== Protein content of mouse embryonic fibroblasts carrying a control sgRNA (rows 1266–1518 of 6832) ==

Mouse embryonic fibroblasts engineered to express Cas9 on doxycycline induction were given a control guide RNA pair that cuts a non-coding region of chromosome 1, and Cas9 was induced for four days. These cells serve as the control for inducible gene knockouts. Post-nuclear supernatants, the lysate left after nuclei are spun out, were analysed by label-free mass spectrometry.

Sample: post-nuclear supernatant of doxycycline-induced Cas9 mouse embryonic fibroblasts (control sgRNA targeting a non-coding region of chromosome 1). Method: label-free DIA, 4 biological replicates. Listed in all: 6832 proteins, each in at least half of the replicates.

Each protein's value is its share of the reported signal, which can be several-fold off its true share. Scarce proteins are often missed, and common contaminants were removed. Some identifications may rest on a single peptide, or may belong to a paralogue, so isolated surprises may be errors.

1266. Esyt2 | 99 ppm
1267. Hmgn1 | 99 ppm
1268. Snx5 | 99 ppm
1269. Ap3d1 | 99 ppm
1270. Anp32e | 98 ppm
1271. Get4 | 98 ppm
1272. Etfdh | 98 ppm
1273. Prrc2a | 97 ppm
1274. Nup98 | 97 ppm
1275. Mtr | 97 ppm
1276. Ubap2 | 97 ppm
1277. Raly | 97 ppm
1278. Nop56 | 97 ppm
1279. Tm9sf3 | 97 ppm
1280. Q3UE31, Uncharacterized protein KIAA0930 homolog | 97 ppm, detected in 3 of 4
1281. Ociad1 | 97 ppm
1282. Slc25a25 | 96 ppm
1283. Dpm1 | 96 ppm
1284. Magoh | 96 ppm
1285. Utrn | 95 ppm
1286. Ipo9 | 95 ppm
1287. Fads1 | 95 ppm
1288. Lsm12 | 95 ppm
1289. Tmx3 | 95 ppm
1290. Emc7 | 95 ppm
1291. Naa12 | 95 ppm
1292. Rpa1 | 95 ppm
1293. Lrrc40 | 94 ppm
1294. Sacm1l | 94 ppm
1295. Ddx47 | 94 ppm
1296. Pgm2 | 94 ppm
1297. Npr3 | 94 ppm
1298. Naa25 | 94 ppm
1299. Ivd | 94 ppm
1300. Rpusd3 | 94 ppm
1301. Luc7l | 94 ppm
1302. Pnpt1 | 94 ppm
1303. Shmt1 | 94 ppm
1304. Csnk2a1 | 94 ppm
1305. Snrnp200 | 94 ppm
1306. Rfc5 | 94 ppm
1307. Poldip3 | 93 ppm
1308. Glo1 | 93 ppm
1309. Plpbp | 93 ppm
1310. Pdia5 | 93 ppm
1311. Ufd1 | 93 ppm
1312. Mpp1 | 93 ppm
1313. Psme2 | 92 ppm
1314. Memo1 | 92 ppm
1315. Vps4b | 92 ppm
1316. Srp54 | 92 ppm
1317. Ptpn11 | 92 ppm
1318. Ndufa9 | 92 ppm
1319. Tubb2b | 92 ppm
1320. Samm50 | 92 ppm
1321. Trip13 | 92 ppm
1322. Atp1b1 | 92 ppm
1323. Nrdc | 92 ppm
1324. Rnmt | 92 ppm
1325. Ptpn1 | 91 ppm
1326. Parp1 | 91 ppm
1327. Smarca5 | 91 ppm
1328. Dhrs4 | 91 ppm
1329. Rbm12 | 91 ppm
1330. Eri1 | 91 ppm
1331. Ctbp1 | 91 ppm
1332. Slc2a1 | 91 ppm
1333. Rbmx | 91 ppm, detected in 3 of 4
1334. Snx9 | 91 ppm
1335. Pla2g4a | 91 ppm
1336. Dnajc2 | 91 ppm
1337. M6pr | 90 ppm
1338. Plaa | 90 ppm
1339. Magee1 | 90 ppm
1340. Snap23 | 90 ppm
1341. Ap1b1 | 90 ppm
1342. Sephs1 | 90 ppm
1343. Acat2 | 90 ppm
1344. Tcerg1 | 90 ppm
1345. Pcdhgc3 | 90 ppm
1346. Rpa2 | 89 ppm
1347. Dcakd | 89 ppm
1348. Dnajc10 | 89 ppm
1349. Ap3b1 | 89 ppm
1350. Mrps34 | 89 ppm
1351. Sf3a3 | 89 ppm
1352. Plin3 | 89 ppm
1353. Pgp | 89 ppm
1354. Cnot1 | 89 ppm
1355. Pycr3 | 89 ppm
1356. Ppic | 89 ppm
1357. Dhx8 | 89 ppm
1358. Arf5 | 89 ppm
1359. Map2k1 | 89 ppm
1360. Psmg1 | 88 ppm
1361. Clip1 | 88 ppm
1362. Ccdc124 | 88 ppm
1363. Snap47 | 88 ppm
1364. Tor1aip1 | 88 ppm
1365. Cops5 | 88 ppm
1366. Cul4b | 88 ppm
1367. Ndufb5 | 88 ppm
1368. Emc2 | 88 ppm
1369. Mcu | 87 ppm
1370. Pdcl3 | 87 ppm
1371. Glod4 | 87 ppm
1372. Clint1 | 87 ppm
1373. Fermt2 | 87 ppm
1374. Stk24 | 87 ppm
1375. Dhx9 | 87 ppm
1376. Acaa1a | 87 ppm
1377. Mogs | 87 ppm
1378. Emc8 | 87 ppm
1379. Heatr3 | 87 ppm
1380. Atl3 | 86 ppm
1381. Sh3pxd2a | 86 ppm
1382. Syk | 86 ppm
1383. Tpr | 86 ppm
1384. Atp13a1 | 85 ppm
1385. Usp7 | 85 ppm
1386. Ptpn2 | 85 ppm
1387. Q9D937, Uncharacterized protein C11orf98 homolog | 85 ppm
1388. Cndp2 | 85 ppm
1389. Ppp1r12a | 85 ppm
1390. Src | 84 ppm
1391. Cops2 | 84 ppm
1392. Srpra | 84 ppm
1393. Rfc4 | 84 ppm
1394. Acin1 | 84 ppm
1395. Sec23a | 84 ppm
1396. Rab5a | 84 ppm
1397. Cpox | 84 ppm
1398. Hmox2 | 83 ppm
1399. Ptx3 | 83 ppm
1400. Osbp | 83 ppm
1401. Sec24b | 83 ppm
1402. Abracl | 83 ppm
1403. Gtpbp1 | 83 ppm
1404. Smchd1 | 83 ppm
1405. Myef2 | 83 ppm
1406. Map1s | 83 ppm
1407. Glipr2 | 83 ppm
1408. Msh2 | 83 ppm
1409. Dennd4c | 83 ppm
1410. Chd1 | 83 ppm
1411. Thrap3 | 83 ppm
1412. Hibch | 83 ppm
1413. Atp5if1 | 82 ppm
1414. Smarcc1 | 82 ppm
1415. Acsf2 | 82 ppm
1416. Sepsecs | 82 ppm
1417. Abi1 | 82 ppm
1418. Suclg2 | 82 ppm
1419. Gpatch4 | 82 ppm
1420. Dbt | 82 ppm
1421. Cdk12 | 82 ppm
1422. Rap2c | 82 ppm
1423. Epha2 | 82 ppm
1424. Col12a1 | 82 ppm
1425. Hmox1 | 82 ppm
1426. Scfd1 | 81 ppm
1427. Rrp1b | 81 ppm
1428. Ubfd1 | 81 ppm
1429. Gfus | 81 ppm
1430. Ampd2 | 81 ppm
1431. Gaa | 81 ppm
1432. Sntb2 | 81 ppm
1433. Tmem135 | 81 ppm, detected in 3 of 4
1434. Spcs1 | 81 ppm
1435. Aldh7a1 | 81 ppm
1436. Arfgap2 | 81 ppm
1437. Map3k20 | 81 ppm
1438. Aip | 81 ppm
1439. Scyl2 | 81 ppm
1440. Gtf2i | 81 ppm
1441. Anxa11 | 81 ppm
1442. Bclaf1 | 80 ppm
1443. Macf1 | 80 ppm
1444. Cers5 | 80 ppm
1445. Cpsf7 | 80 ppm
1446. Clta | 80 ppm
1447. Scpep1 | 80 ppm
1448. Aco1 | 80 ppm
1449. Tk1 | 80 ppm
1450. Tmx1 | 80 ppm
1451. Mta3 | 80 ppm
1452. Skp1 | 80 ppm
1453. Pds5a | 80 ppm
1454. Cisd2 | 80 ppm
1455. Pfdn6 | 79 ppm
1456. Tmed7 | 79 ppm
1457. Fads2 | 79 ppm
1458. Ero1a | 79 ppm
1459. Ehd4 | 79 ppm
1460. Ppp4c | 79 ppm
1461. Gpr179 | 79 ppm
1462. Usp10 | 79 ppm
1463. Snx17 | 79 ppm
1464. Chchd3 | 79 ppm
1465. Elp1 | 79 ppm
1466. Gmfb | 79 ppm
1467. Fads3 | 79 ppm
1468. Arfip1 | 79 ppm
1469. Emc6 | 79 ppm
1470. Zc3hav1 | 79 ppm
1471. Usp15 | 79 ppm
1472. Cpne8 | 78 ppm
1473. Bin1 | 78 ppm
1474. Vamp3 | 78 ppm
1475. Ankrd17 | 78 ppm
1476. Msrb3 | 78 ppm
1477. Prpf31 | 78 ppm
1478. Dnajb4 | 78 ppm
1479. Ndufa10 | 78 ppm
1480. Zc3h15 | 78 ppm
1481. Hdac2 | 77 ppm
1482. Mfsd10 | 77 ppm
1483. Snx27 | 77 ppm
1484. Exosc9 | 77 ppm
1485. Rdh11 | 77 ppm
1486. Bag3 | 77 ppm
1487. Tmco1 | 77 ppm
1488. Derl1 | 77 ppm
1489. Prps2 | 77 ppm
1490. Gorasp2 | 77 ppm
1491. Cmpk1 | 76 ppm
1492. Bcat2 | 76 ppm
1493. Brd4 | 76 ppm
1494. Adpgk | 76 ppm
1495. Ap1g1 | 76 ppm
1496. Pafah1b2 | 76 ppm
1497. Hspa4l | 76 ppm
1498. Nucb1 | 76 ppm
1499. Mrps22 | 76 ppm
1500. Pdcd10 | 76 ppm
1501. Bysl | 76 ppm
1502. Yme1l1 | 75 ppm
1503. Pcmt1 | 75 ppm
1504. Nmral1 | 75 ppm
1505. Psmd9 | 75 ppm
1506. Tmem214 | 75 ppm
1507. Dnaja3 | 75 ppm
1508. Gatd3 | 75 ppm
1509. Rab35 | 75 ppm
1510. Ifi204 | 75 ppm
1511. Ndufb3 | 75 ppm
1512. Clpp | 75 ppm
1513. Gstm5 | 75 ppm
1514. Arpp19 | 75 ppm
1515. Arl3 | 74 ppm
1516. Plod1 | 74 ppm
1517. Fbln2 | 74 ppm
1518. Cnpy4 | 74 ppm